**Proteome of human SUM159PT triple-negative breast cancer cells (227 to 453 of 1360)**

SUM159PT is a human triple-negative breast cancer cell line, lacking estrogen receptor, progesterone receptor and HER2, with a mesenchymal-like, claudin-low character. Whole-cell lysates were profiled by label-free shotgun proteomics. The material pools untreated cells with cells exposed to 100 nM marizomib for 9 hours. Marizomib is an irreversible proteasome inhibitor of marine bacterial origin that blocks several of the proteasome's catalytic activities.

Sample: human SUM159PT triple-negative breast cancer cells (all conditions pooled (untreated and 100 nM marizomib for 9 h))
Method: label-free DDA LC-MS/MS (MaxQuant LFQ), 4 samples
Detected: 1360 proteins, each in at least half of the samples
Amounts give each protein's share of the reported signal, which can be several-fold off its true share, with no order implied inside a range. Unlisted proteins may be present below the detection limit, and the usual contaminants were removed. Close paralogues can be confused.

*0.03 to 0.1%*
ACAA2
ACO2
ACSL3
AK2
ALDH18A1
APMAP
ARF1/ARF3
ARHGDIA
ARL6IP5
ASPH
ATAD3A
ATP1A1
ATP2A2
ATP5MF
ATP5PO
B2M
BAG3
BASP1
BCAP31
BRIX1
BSG
CALD1
CAP1
CAPRIN1
CAPZA1
CAV1
CBR1
CCT4
CCT8
CDC37
CDC42
CDC5L
CLIC1
CNPY2
COLGALT1
CORO1C
COX4I1
CS
CSE1L
CSTB
CTNNA1
CTTN
DDX17
DDX39B
DLD
DLST
DPYSL2
DYNC1H1
EBNA1BP2
EEA1
EEF1D
EIF2S2
EIF2S3/EIF2S3B
EIF3G
EIF4G1
EIF4H
EIF6
ELAVL1
EMD
EPHX1
ERP29
ESYT1
EZR
FASN
FBL
FH
FN1
FTSJ3
FUBP1
G3BP1
G6PD
GDI2
GLS
GLUD1/GLUD2
GOT2
GPI
H1-2
H2AC14/H2AC12/H2AJ/…
H2AZ2/H2AZ1
HADHB
HDLBP
HIBADH
HK1
HMGA1
HMGB1
HMGB3
HNRNPDL
HNRNPF
HNRNPR
HNRNPUL2
HPCAL1
HSD17B10
HSD17B4
HSPA4
HSPH1
ILF2
IMMT
ITGA2
KHDRBS1
KPNA2
KPNB1
KTN1
LASP1
LDHB
LETM1
LIMA1
LONP1
MACROH2A1
MANF
MAPRE1
MDH1
MRPL12
MTDH
MVP
MYOF
NACA
NAMPT
NASP
NDUFA8
NME2/NME2P1
NNT
NUCB1
NUCB2
OGDH
OXCT1
PA2G4
PALM2AKAP2
PARK7
PARP1
PC
PCMT1
PCNA
PDCD5
PDHB
PDLIM1
PGRMC1
PPA1
PPP2R1A
PRDX3
PRDX4
PRKDC
PSMA2
PSMA7/PSMA8
PSMB1
PSMC3
PSMC5
PSME1
RAB14
RACK1
RAN
RBBP4
RBM3
RCC1
RCN2
RCN3
RPL10
RPL10A
RPL14
RPL17
RPL19
RPL21
RPL27
RPL31
RPL32
RPL36
RPL38
RPL5
RPS12
RPS14
RPS19
RPS21
RPS4X
RPS6
RRS1
SAFB2
SDHA
SEC22B
SEPTIN2
SF1
SF3A1
SF3B1
SF3B2
SH3BGRL3
SLC1A5
SLC25A6/SLC25A4
SNRPD2
SNRPD3
SQOR
SRP14
SRRM1
SRRM2
SRSF2
SRSF9
SSB
SSBP1
SSR4
ST13/ST13P4/ST13P5
STOML2
SUB1
TBCA
TCP1
TMED10
TMEM43
TOMM22
TOP1
TPD52
TPD52L2
TPT1
TUBA4A
TUBB3
TXNDC5
TXNRD1
U2AF2
UBAP2L
UBQLN1
UBTF
UQCRC1
UQCRC2
UQCRH
VAPA
VDAC2
XRCC5

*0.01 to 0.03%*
DEK
NOP56
RPL35
SCAMP3
UQCRB